## Rattus norvegicus Ubr1 – E3 ubiquitin-protein ligase

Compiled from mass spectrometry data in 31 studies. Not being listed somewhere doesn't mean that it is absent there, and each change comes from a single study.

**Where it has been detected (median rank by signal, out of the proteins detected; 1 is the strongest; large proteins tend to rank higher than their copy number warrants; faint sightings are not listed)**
- neurointermediate lobe of pituitary; #970 of 7400 (2 studies, 630 to 1300)
- bone marrow mesenchymal stromal cells; #1300 of 7300 (1 study)
- cardiac fibroblasts; #1400 of 2800 (1 study)
- PC12 cells; #1900 of 3700 (2 studies, 1600 to 2100)
- cerebellum molecular layer; #2200 of 5100 (1 study)
- INS-1E cells; #3100 of 10000 (1 study)
- cultured neuronal cells; #2500 of 6300 (1 study)
- heart; #2400 of 5700 (2 studies, 2000 to 2700)
- spinal cord; #2700 of 6700 (2 studies, 1800 to 3600)
- primitive heart tube; #2900 of 7100 (1 study)
- right atrium; #2700 of 5700 (1 study)
- astrocytes; #2200 of 3700 (1 study)
- heart primordium; #3100 of 7200 (1 study)
- hippocampus; #2800 of 5600 (5 studies, 1900 to 3600)
- left atrium; #2800 of 5600 (1 study)
- frontal cortex; #2900 of 5800 (2 studies, 2600 to 3100)
- brain; #3000 of 6100 (2 studies, 2300 to 3600)
- oligodendrocyte precursor cells; #2300 of 3400 (1 study)
- medial amygdala; #2700 of 4500 (1 study)
- cerebellar white matter; #2900 of 4900 (1 study)
- right ventricle; #3300 of 5300 (1 study)
- left ventricle; #3400 of 5400 (1 study)
- INS-1 cells; #3500 of 5000 (1 study)
- NR8383 cells; #4200 of 6000 (1 study)

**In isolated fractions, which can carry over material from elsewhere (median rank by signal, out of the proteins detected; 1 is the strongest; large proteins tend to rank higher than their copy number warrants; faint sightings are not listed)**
- kidney, mitochondria; #140 of 810 (1 study)
- INS-1E cells, cytoplasm; #1700 of 6800 (1 study)

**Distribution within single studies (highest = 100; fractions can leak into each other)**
- right atrium 100, left atrium 90, right ventricle 53, left ventricle 50
- fractions of INS-1E cells: cytoplasm 100, whole 44, nucleus 9, membranes 7

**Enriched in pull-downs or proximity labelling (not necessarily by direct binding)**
- RFP-Trap pull-downs from neonatal rat ventricular myocytes | PDE3A1-mCherry pull-down vs mCherry alone | quantified only in PDE3A1 bait (n=3)

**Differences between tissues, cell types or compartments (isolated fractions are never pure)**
- Rattus norvegicus INS-1E cells | cytoplasm vs total lysate | 1.8× higher (n=3)
- Rattus norvegicus INS-1E cells | membrane fraction vs total lysate | 7.8× lower (n=3)
- Rattus norvegicus INS-1E cells | nucleus vs total lysate | 5.3× lower (n=3)
- heart tissue of rats | left atrium vs left ventricle | 1.8× higher (n=3)
- heart tissue of rats | right atrium vs right ventricle | 1.9× higher (n=3)